**Fructose-bisphosphate aldolase (Aldoart2) in Rattus norvegicus [Q6AY07]**

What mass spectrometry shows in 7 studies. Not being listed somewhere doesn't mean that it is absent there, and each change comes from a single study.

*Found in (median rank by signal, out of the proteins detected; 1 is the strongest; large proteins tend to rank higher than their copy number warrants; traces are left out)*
- skeletal muscle: no. 7 of 3400 (1 study)
- lung: no. 95 of 5100 (1 study)
- testis: no. 100 of 4400 (2 studies, 62 to 140)
- spermatids: no. 910 of 4200 (1 study)
- bone marrow mesenchymal stromal cells: no. 1400 of 7300 (1 study)
- spermatocytes: no. 1100 of 4300 (1 study)
- Sertoli cells: no. 1200 of 4400 (1 study)
- PC12 cells: no. 1200 of 3900 (1 study)
- kidney: no. 2500 of 6500 (2 studies, 100 to 4900)
- cerebral cortex: no. 2200 of 3900 (1 study)

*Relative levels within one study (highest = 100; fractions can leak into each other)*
- skeletal muscle 100, kidney 3, testis 2, lung 2

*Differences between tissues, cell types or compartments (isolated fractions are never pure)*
- brain vs liver, in Rattus norvegicus: 23x higher (n=3)
- lung vs kidney, in Rattus norvegicus: 1.7x lower (n=4)
- leg muscle vs kidney, in Rattus norvegicus: 40x higher (n=4)
- testis vs liver, in Rattus norvegicus: 5.4x higher (n=3)